Low-dose deoxynivalenol versus vehicle in human HepaRG liver cells: proteome

Differentiated human HepaRG hepatocyte-like cells were treated for 24 hours with a low dose of deoxynivalenol or with DMSO vehicle. Deoxynivalenol, a common cereal contaminant made by Fusarium fungi, binds the ribosome, inhibits protein synthesis and activates ribotoxic stress signalling.

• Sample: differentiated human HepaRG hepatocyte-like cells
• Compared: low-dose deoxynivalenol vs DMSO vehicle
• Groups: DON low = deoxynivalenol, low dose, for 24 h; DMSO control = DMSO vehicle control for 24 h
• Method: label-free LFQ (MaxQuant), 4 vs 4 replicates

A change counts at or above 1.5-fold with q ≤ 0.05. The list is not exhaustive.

Of 1972 proteins compared, 10 were higher and 33 lower in “DON low” than in “DMSO control”.

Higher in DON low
• H4C1  4.8×, 4/4 agree
• H3C1/H3-4  4.7×, 4/4 agree
• H2AC14/H2AC12/H2AJ/…  2.4×, 4/4 agree
• H2BC13/H2BC14/H2BC15/…  2.3×, 4/4 agree
• GYG1  1.9×, 4/4 agree
• COX6A1  1.9×, 4/4 agree
• ELAVL1  1.9×, 4/4 agree
• MFGE8  1.8×, 4/4 agree
• BAG3  1.6×, 4/4 agree
• MYOF  1.5×, 4/4 agree

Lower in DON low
• TF  21×, 4/4 agree
• ALB  9.3×, 4/4 agree
• SERPINA1  8×, 4/4 agree
• FGB  6.7×, 4/4 agree
• ORM1  5.3×, 2/2 agree
• APOE  4.3×, 4/4 agree
• HPGD  3.8×, 2/2 agree
• FGA  3.5×, 4/4 agree
• PEG10  3.5×, 4/4 agree
• RBP4  3×, 4/4 agree
• CPD  2.6×, 4/4 agree
• C4B/C4A  2.4×, 3/3 agree
• GNS  2.3×, 4/4 agree
• HP  2.3×, 4/4 agree
• APOC3  2.2×, 4/4 agree
• SRP14  2.1×, 4/4 agree
• CYP3A4  2×, 4/4 agree
• FGG  1.9×, 4/4 agree
• CYP3A5  1.9×, 4/4 agree
• GLUL  1.8×, 4/4 agree
• CYP2C9  1.8×, 4/4 agree
• ENDOG  1.8×, 3/3 agree
• ADH6  1.8×, 4/4 agree
• BDH1  1.7×, 3/3 agree
• SEL1L  1.7×, 3/3 agree
• SRP9  1.7×, 2/2 agree
• SDF4  1.7×, 4/4 agree
• LRP1  1.6×, 4/4 agree
• OS9  1.6×, 3/3 agree
• SAA1/SAA2  1.6×, 3/3 agree
• RRBP1  1.5×, 4/4 agree
• HLA-A  1.5×, 4/4 agree
• HACL1  1.5×, 3/3 agree

All four core histones are higher after treatment. Proteins the liver normally secretes, including transferrin, albumin, alpha-1-antitrypsin, fibrinogen chains and apolipoproteins E and C-III, are lower in the cells. This is consistent with a translation inhibitor depleting the pool of newly made export proteins. Cytochromes P450 3A4, 3A5 and 2C9 also decrease.